== Probable cytochrome P450 6w1 (Cyp6w1) in Drosophila melanogaster [Q9V9L1] ==

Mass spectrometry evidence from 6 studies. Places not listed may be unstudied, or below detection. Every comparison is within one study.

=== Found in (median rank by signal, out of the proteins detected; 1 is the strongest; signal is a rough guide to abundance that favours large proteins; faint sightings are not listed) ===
- larva  #650 of 5100 (2 studies, 560 to 740)
- whole body  #2000 of 4300 (2 studies, 850 to 3200)
- prepupa  #2900 of 6900 (1 study)
- head  #3000 of 5800 (2 studies, 2700 to 3300)

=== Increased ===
- heterozygous atg2 mutation vs mtDNA mutator alone, in whole third instar Drosophila melanogaster larvae: 2-fold (n=4)
- heterozygous dilp1 mutation vs mtDNA mutator alone, in whole third instar Drosophila melanogaster larvae: 2-fold (n=4)
- heterozygous tim14 mutation vs mtDNA mutator alone, in whole third instar Drosophila melanogaster larvae: 1.9-fold (n=4)

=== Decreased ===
- POLγ exonuclease-deficient mtDNA mutator vs tamas wild-type control, in fat body of third instar Drosophila melanogaster larvae: 2.2-fold (n=4)
- P. entomophila infection (16 h) vs uninfected, in dissected guts of adult male Drosophila melanogaster: 2-fold (n=5)
- P. entomophila infection (16 h) vs uninfected, in dissected guts of adult female Drosophila melanogaster: 1.8-fold (n=5)
- POLγ exonuclease-deficient mtDNA mutator vs tamas wild-type control, in whole third instar Drosophila melanogaster larvae: 2.7-fold (n=4)